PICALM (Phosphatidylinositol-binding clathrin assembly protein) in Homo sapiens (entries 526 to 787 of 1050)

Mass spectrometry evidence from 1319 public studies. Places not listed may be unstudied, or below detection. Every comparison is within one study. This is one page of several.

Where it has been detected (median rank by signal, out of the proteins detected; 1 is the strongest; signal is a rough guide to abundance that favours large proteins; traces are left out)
- brain endothelial cells  rank 2200 of 8500 (1 study)
- SK-N-SH cells  rank 1400 of 3300 (1 study)
- stratum corneum  rank 1400 of 3500 (1 study)
- tumor  rank 1900 of 6200 (1 study)
- NCI-H1975 cells  rank 1800 of 5500 (2 studies, 1400 to 2200)
- LS174T cells  rank 1700 of 4700 (2 studies, 1300 to 2100)
- urothelial cells  rank 2100 of 7500 (1 study)
- Hs 766T cells  rank 1300 of 2700 (1 study)
- thyroid  rank 1100 of 2000 (2 studies)
- HBLAK cells  rank 1200 of 2400 (1 study)
- germinal vesicle oocytes  rank 1900 of 6000 (1 study)
- T-ALL cells  rank 2100 of 7500 (1 study)
- LP-1 cells  rank 2200 of 8100 (1 study)
- AMO-1 cells  rank 1800 of 5300 (1 study)
- OPM-2 cells  rank 2200 of 8100 (1 study)
- brainstem  rank 1600 of 4000 (1 study)
- MM.1S cells  rank 1900 of 5600 (8 studies, middle half 1400 to 2100)
- urothelial cells (Homo sapiens with BK polyomavirus)  rank 2200 of 7500 (1 study)
- high-grade glioma  rank 1500 of 3500 (2 studies, 1100 to 1800)
- HEK293T cells  rank 1900 of 5600 (40 studies, middle half 1400 to 2300)
- DU145 cells  rank 2000 of 6200 (2 studies, 1000 to 2900)
- RKO cells  rank 1900 of 5600 (8 studies, middle half 1400 to 2200)
- SK-N-BE(2) cells (Homo sapiens with Human alphaherpesvirus 3)  rank 1900 of 5600 (1 study)
- cultured adipocytes  rank 1900 of 6000 (1 study)
- AsPC-1 cells  rank 1600 of 4000 (3 studies, 1300 to 2200)
- olfactory mucosa  rank 1400 of 3300 (1 study)
- Jurkat cells  rank 2000 of 6500 (14 studies, middle half 1900 to 3000)
- THP-1 cells (Homo sapiens with Mycobacterium marinum)  rank 1400 of 3100 (1 study)
- skull  rank 1600 of 4200 (2 studies, 1200 to 2100)
- skeletal muscle fibers  rank 1200 of 2400 (1 study)
- dermal microvascular endothelial cells  rank 2100 of 6700 (2 studies, 1900 to 2200)
- colon organoids  rank 1500 of 3300 (3 studies, 1200 to 1600)
- SK-MEL-28 cells  rank 2600 of 11000 (1 study)
- MFM223 and MDA-MB-231 cells  rank 2100 of 6900 (1 study)
- right atrial appendage  rank 1600 of 3900 (1 study)
- cardiac organoids  rank 1800 of 5200 (2 studies, 1600 to 2100)
- air-liquid interface bronchial epithelial cultures (Homo sapiens with Rhinovirus C)  rank 1100 of 1900 (1 study)
- iPSC-derived neurons  rank 2100 of 6800 (6 studies, 1600 to 3400)
- PC-3 cells  rank 1900 of 5800 (10 studies, middle half 1600 to 2100)
- frontal lobe  rank 1400 of 3000 (1 study)
- hepatocyte spheroids  rank 1400 of 3200 (3 studies, 1400 to 1900)
- prefrontal cortex  rank 2400 of 8500 (1 study)
- EA.hy926 cells  rank 2300 of 7900 (2 studies, 2000 to 2600)
- ChiPS4 cells  rank 1600 of 3900 (1 study)
- OCI-AML5 cells  rank 2000 of 5900 (1 study)
- AGS cells  rank 1900 of 5300 (3 studies, 1600 to 2000)
- myospheres  rank 1300 of 2500 (1 study)
- subcutaneous adipose tissue  rank 1600 of 3900 (3 studies, 1100 to 2100)
- MKN45 cells  rank 1300 of 2400 (1 study)
- A549 cells (Homo sapiens with Severe acute respiratory syndrome coronavirus 2)  rank 1700 of 4100 (4 studies, 1300 to 2000)
- T24 cells  rank 1400 of 3000 (3 studies, 1000 to 2300)
- epidermis  rank 1200 of 2200 (2 studies, 1200 to 1300)
- DKFZ-BT66 cells  rank 2000 of 5700 (1 study)
- SEM cells  rank 2400 of 8100 (1 study)
- LN-18 cells  rank 1200 of 2300 (1 study)
- T-REx-293 cells  rank 2200 of 7100 (2 studies, 2200 to 2300)
- gastric tumor tissue immune cells  rank 1100 of 1600 (1 study)
- NCI-H2030 cells  rank 2000 of 5600 (2 studies, 1400 to 2600)
- neural progenitor cells  rank 2200 of 7300 (3 studies, 1700 to 2500)
- skin-derived mast cells  rank 1700 of 4100 (1 study)
- SK-N-SH cells (Homo sapiens with Japanese encephalitis virus)  rank 1500 of 3200 (1 study)
- KCNR cells  rank 2500 of 8700 (1 study)
- RPMI-8226 cells  rank 2100 of 6200 (2 studies, 1900 to 2300)
- HepG2 cells  rank 2000 of 5800 (21 studies, middle half 1400 to 2700)
- iPSC-derived cardiac cells  rank 2200 of 6800 (1 study)
- induced pluripotent stem cells  rank 2300 of 7500 (16 studies, middle half 1400 to 2800)
- exocrine pancreas  rank 2000 of 5800 (2 studies, 1500 to 2500)
- AC16 cells (Homo sapiens with Severe acute respiratory syndrome coronavirus 2)  rank 1800 of 4400 (1 study)
- colon cancer cells  rank 2100 of 6100 (1 study)
- brain organoids (Homo sapiens with Oropouche virus)  rank 1900 of 5200 (1 study)
- SH-SY5Y cells  rank 2300 of 7500 (13 studies, middle half 1900 to 2500)
- intermediate monocytes  rank 1700 of 4100 (1 study)
- heart  rank 1700 of 4200 (3 studies, 980 to 1800)
- differentiated neurons  rank 1500 of 3200 (1 study)
- THP-1 cells  rank 2000 of 5500 (14 studies, middle half 1200 to 2500)
- MDA-MB-436 cells  rank 1100 of 1600 (1 study)
- BLM cells  rank 2400 of 7700 (1 study)
- premotor cortex  rank 1600 of 3700 (1 study)
- MKN cells  rank 1300 of 2200 (1 study)
- CD4+CCR6+ T cells  rank 1900 of 5000 (1 study)
- metastatic pancreatic ductal adenocarcinoma tumor  rank 2300 of 7000 (1 study)
- THP-1 macrophages (Homo sapiens with Vaccinia virus)  rank 2300 of 7200 (1 study)
- ECRF24 cells  rank 1600 of 3300 (1 study)
- HPDE cells  rank 1400 of 2500 (1 study)
- ES-2 cells  rank 1900 of 4800 (1 study)
- iPSC-derived cardiomyocyte differentiation culture  rank 1800 of 4400 (1 study)
- SIG-M5 cells  rank 2100 of 5800 (1 study)
- motor cortex  rank 1500 of 3000 (1 study)
- MEL202 R625G-DEG cells  rank 2400 of 7900 (1 study)
- OVCAR-3 cells  rank 2400 of 7300 (3 studies, 900 to 3100)
- coronary artery endothelial cells  rank 1700 of 3900 (4 studies, 700 to 2600)
- pluripotent stem cell-derived neurons  rank 1800 of 4100 (1 study)
- vertebra bone marrow  rank 2000 of 5400 (1 study)
- BE(2)-C cells  rank 2000 of 5400 (2 studies, 1400 to 2700)
- PLB-985 cells  rank 2100 of 5900 (1 study)
- HK-2 cells  rank 1900 of 4600 (2 studies, 1800 to 2000)
- UMRC-2 cells  rank 1400 of 2400 (1 study)
- glioblastoma tumor  rank 1600 of 3100 (1 study)
- internal thoracic artery endothelial cells  rank 1500 of 3000 (1 study)
- OMM2.5 cells  rank 1600 of 3400 (1 study)
- CD8+ CAR-T cells  rank 2200 of 6400 (1 study)
- retinal pigment epithelium  rank 2400 of 7100 (1 study)
- right atrium  rank 2000 of 5200 (2 studies, 1700 to 2300)
- SK-N-SH cells (Homo sapiens with West Nile virus)  rank 1600 of 3200 (1 study)
- H9 embryonic stem cells  rank 1900 of 4600 (1 study)
- MAST109 cells  rank 2600 of 8700 (1 study)
- gingival crevicular fluid (Homo sapiens with microbial community)  rank 1400 of 2500 (1 study)
- Kasumi-1 cells  rank 1900 of 4500 (3 studies, 1700 to 2600)
- mural thrombus  rank 1200 of 1700 (1 study)
- HepaRG cells  rank 1300 of 2200 (1 study)
- HGEK-16 gingival keratinocytes  rank 1600 of 3100 (1 study)
- HEK293 cells  rank 2200 of 6100 (43 studies, middle half 1800 to 2700)
- Expi293F cells  rank 1700 of 3400 (1 study)
- SW480 cells  rank 2400 of 6900 (7 studies, 1700 to 2800)
- Ramos cells  rank 1900 of 4500 (5 studies, 1300 to 2100)
- HGEK-16 gingival keratinocytes (Homo sapiens with Aggregatibacter actinomycetemcomitans)  rank 1600 of 3300 (1 study)
- neural stem cell spheroids  rank 1500 of 2600 (1 study)
- BEAS-2B cells  rank 2000 of 5100 (2 studies, 1700 to 2400)
- cerebral organoids  rank 2100 of 5400 (9 studies, middle half 1600 to 2900)
- 1321N1 cells  rank 3000 of 11000 (1 study)
- HCT116 cells  rank 2200 of 5700 (28 studies, middle half 1500 to 2600)
- activated CD4+ T cells  rank 1700 of 3400 (1 study)
- SK-N-BE(2)-C cells  rank 2000 of 4700 (1 study)
- retina  rank 1800 of 4100 (2 studies, 670 to 3000)
- SK-MEL-2 cells  rank 2300 of 6600 (1 study)
- left ventricle  rank 2100 of 5000 (5 studies, 1400 to 2200)
- Caki-2 cells  rank 1700 of 3300 (1 study)
- HEK293 Flp-In cells  rank 2700 of 8400 (1 study)
- H1299 cells  rank 2500 of 7300 (3 studies, 1200 to 3600)
- medulloblastoma  rank 2600 of 7700 (2 studies, 2200 to 2900)
- neurons  rank 2200 of 5800 (1 study)
- CD34+ bone marrow cells  rank 1900 of 4100 (1 study)
- OVSAHO cells  rank 2100 of 5000 (1 study)
- double-positive cells  rank 2200 of 5800 (1 study)
- U-87 MG cells  rank 2500 of 7400 (3 studies, 1100 to 2600)
- AML cells  rank 2300 of 6000 (3 studies, 1700 to 2400)
- T cells  rank 1800 of 3900 (4 studies, 940 to 2100)
- OKF6/TERT1 cells  rank 1900 of 4100 (1 study)
- DLD-1 cells  rank 1900 of 4200 (8 studies, middle half 1700 to 2300)
- sensorimotor cortex  rank 1700 of 3200 (1 study)
- iPSC-derived midbrain dopaminergic neurons  rank 2500 of 6800 (2 studies, 1500 to 3400)
- small airway  rank 1500 of 2600 (1 study)
- OCI-Ly1 cells  rank 2700 of 7900 (1 study)
- urothelial tumoroids  rank 1900 of 3800 (1 study)
- HGEK-16 gingival keratinocytes (Homo sapiens with Aggregatibacter aphrophilus with Aggregatibacter actinomycetemcomitans)  rank 1700 of 3300 (1 study)
- meningioma  rank 1400 of 2100 (1 study)
- ACHN cells  rank 1800 of 3400 (1 study)
- colorectal adenoma  rank 2200 of 5200 (2 studies, 1400 to 3000)
- KBM-7 cells  rank 2600 of 7500 (1 study)
- hippocampus  rank 2000 of 4200 (3 studies, 1800 to 2400)
- lung adenocarcinoma cells  rank 2600 of 7100 (2 studies, 2500 to 2600)
- ReN-derived astrocytes  rank 1500 of 2300 (1 study)
- white matter  rank 1800 of 3600 (3 studies, 1600 to 2300)
- NLF cells  rank 1800 of 3600 (1 study)
- occipital artery  rank 2000 of 4200 (1 study)
- chronic lymphocytic leukemia cells  rank 1700 of 3000 (1 study)
- soleus muscle  rank 2100 of 4700 (2 studies, 1900 to 2300)
- stem cell-derived cerebral organoids  rank 2300 of 5600 (1 study)
- HGEK-16 gingival keratinocytes (Homo sapiens with Aggregatibacter aphrophilus)  rank 1800 of 3300 (1 study)
- LGG275 astrocytoma cells  rank 2200 of 5300 (1 study)
- RT-112 cells  rank 1600 of 2600 (1 study)
- 2-cell embryo  rank 2400 of 6100 (1 study)
- Burkitt lymphoma tumor  rank 2100 of 4900 (1 study)
- MO3.13 cells  rank 1700 of 3200 (1 study)
- HBEC3-KT cells  rank 2100 of 4600 (1 study)
- regulatory T cells  rank 1700 of 3100 (1 study)
- choroid plexus organoids  rank 2500 of 6300 (1 study)
- middle temporal gyrus  rank 1800 of 3200 (1 study)
- U937 cells  rank 2300 of 5400 (6 studies, 1200 to 3000)
- KM12SM cells  rank 2600 of 6700 (1 study)
- endothelial cells  rank 2100 of 4300 (1 study)
- myocardium  rank 1700 of 2800 (1 study)
- RC-K8 cells  rank 2800 of 7800 (1 study)
- Caki-1 cells  rank 1700 of 2800 (2 studies, 1300 to 2000)
- NB1 cells  rank 2900 of 8300 (2 studies, 2300 to 3500)
- QBI-293 cells  rank 2600 of 7000 (1 study)
- MOLT-4 cells  rank 2400 of 5600 (2 studies, 1500 to 3200)
- NBL-S cells  rank 2000 of 3900 (1 study)
- oral squamous cell carcinoma  rank 2200 of 4600 (1 study)
- PANC-1 and stellate cell co-culture  rank 1500 of 2200 (1 study)
- SD-1 cells  rank 2400 of 5700 (1 study)
- Purkinje cells  rank 1900 of 3400 (1 study)
- cortical plate  rank 1600 of 2600 (1 study)
- tumor interstitial fluid  rank 1500 of 2200 (1 study)
- SK-MEL-147 cells  rank 2900 of 8000 (1 study)
- low-density neutrophils  rank 1800 of 3200 (1 study)
- ACH-3P cells  rank 1600 of 2600 (1 study)
- K029A cells  rank 2600 of 6600 (1 study)
- BeWo b30 cells  rank 2100 of 4000 (1 study)
- induced hepatocytes  rank 2500 of 5900 (1 study)
- medulloblastoma tumor  rank 3000 of 8300 (1 study)
- ileum  rank 1900 of 3500 (1 study)
- WM-266-4 cells  rank 1600 of 2500 (1 study)
- conventional CD4+ T cells  rank 1800 of 3000 (1 study)
- THP-1 cells (Homo sapiens with Semliki Forest virus)  rank 2300 of 4900 (1 study)
- skin tumor  rank 2700 of 6500 (1 study)
- 92-1 cells  rank 1800 of 2900 (1 study)
- iPSC-derived cortical neurons  rank 2500 of 5500 (2 studies, 2400 to 2600)
- KMS-34 cells  rank 2300 of 4700 (1 study)
- HL-60 cells  rank 2600 of 5700 (3 studies, 2300 to 3000)
- KM12C cells  rank 2800 of 6800 (1 study)
- LPS141 cells  rank 2800 of 6600 (1 study)
- AML blasts  rank 2600 of 5800 (2 studies, 1200 to 3900)
- giant cell tumor of bone cells  rank 2900 of 7000 (1 study)
- NIH:OVCAR-3 cells  rank 2400 of 4900 (1 study)
- osteosarcoma cells  rank 2900 of 7100 (1 study)
- NT2-D1 cells  rank 2400 of 4800 (1 study)
- temporal artery  rank 2200 of 4200 (1 study)
- IMR-32 cells  rank 1900 of 3200 (1 study)
- pluripotent stem cells  rank 2600 of 5600 (1 study)
- HK-2 cells (Homo sapiens with Severe acute respiratory syndrome coronavirus 2)  rank 2300 of 4300 (1 study)
- CD8+ T cells  rank 1800 of 2600 (1 study)
- PEO1 cells  rank 2800 of 6300 (1 study)
- intrahepatic cholangiocarcinoma cell lines  rank 1800 of 2700 (1 study)
- C3A cells  rank 2100 of 3400 (1 study)
- naive pluripotent stem cells  rank 2300 of 4300 (1 study)
- LN-229 cells  rank 1900 of 2900 (1 study)
- substantia nigra  rank 2500 of 5000 (2 studies, 2300 to 2700)
- CD3+ T cells  rank 2000 of 3100 (1 study)
- urothelial tumor cells  rank 2200 of 3700 (1 study)
- skeletal muscle  rank 2200 of 3700 (6 studies, 1200 to 3500)
- nasal epithelium ALI culture  rank 2400 of 4300 (1 study)
- induced regulatory T cells  rank 2100 of 3500 (1 study)
- tear fluid  rank 2000 of 3100 (3 studies, 1000 to 2300)
- CaOV3 cells  rank 2600 of 5000 (1 study)
- dentate gyrus  rank 2500 of 4900 (1 study)
- RH36 cells  rank 2400 of 4300 (1 study)
- nasal epithelium ALI culture (Homo sapiens with Severe acute respiratory syndrome coronavirus 2)  rank 2400 of 4300 (1 study)
- 2102Ep cells  rank 2100 of 3200 (1 study)
- SeAx cells  rank 2200 of 3500 (1 study)
- adipose tissue mast cells  rank 2000 of 3000 (1 study)
- LUHMES cells  rank 2500 of 4700 (2 studies, 2500 to 2600)
- OV231 cells  rank 3200 of 7200 (1 study)
- memory T cells  rank 2800 of 5500 (1 study)
- interventricular septum  rank 2900 of 5400 (1 study)
- MUTZ-3 cells  rank 2500 of 4200 (1 study)
- HCT-15 cells  rank 3000 of 5900 (2 studies, 2600 to 3400)
- UPMD2 cells  rank 2200 of 3200 (1 study)
- naive T cells  rank 3000 of 5400 (1 study)
- intracellular in epithelial cells (Pseudomonas aeruginosa with Homo sapiens)  rank 2700 of 4200 (1 study)
- WaGa cells (Homo sapiens with Merkel cell polyomavirus)  rank 2700 of 4200 (1 study)
- hESC-derived organoids  rank 3500 of 7200 (1 study)
- iPSC-derived midbrain progenitor cells  rank 3400 of 6700 (1 study)
- HEK293A cells  rank 2800 of 4400 (1 study)
- stem cell-derived islets  rank 3000 of 4700 (1 study)
- peripheral blood leukocytes  rank 2800 of 4100 (1 study)
- blastocyst  rank 3400 of 5800 (1 study)
- 143B cells  rank 3000 of 4500 (1 study)
- aortic smooth muscle cells  rank 3300 of 5300 (1 study)
- U1 cells (Homo sapiens with Human immunodeficiency virus 1)  rank 3900 of 6400 (1 study)
- sperm  rank 4400 of 6800 (2 studies, 3000 to 5800)

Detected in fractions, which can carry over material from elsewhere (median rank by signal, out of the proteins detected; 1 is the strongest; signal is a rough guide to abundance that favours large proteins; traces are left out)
- brain white matter, myelin  rank 170 of 4600 (1 study)
- prefrontal cortex, extracellular vesicles  rank 110 of 820 (1 study)
- induced pluripotent stem cells, culture medium  rank 170 of 1600 (1 study)
- ARPE-19 cells, early endosomes  rank 240 of 2600 (1 study)
- pancreatic cancer cell lines, nucleus  rank 310 of 2800 (1 study)
- glioblastoma cells, mitochondria-associated membranes  rank 520 of 7500 (1 study)
- fibroblasts, organelles (Homo sapiens with Murine respirovirus)  rank 530 of 6700 (1 study)
- HT-1197 cells, amyloid fraction  rank 260 of 1500 (1 study)
- caudate nucleus, extracellular vesicles  rank 200 of 840 (1 study)
- fetal cortex cerebroids, insoluble extracellular matrix fraction  rank 370 of 2500 (1 study)
- fibroblasts, organelles  rank 610 of 6700 (1 study)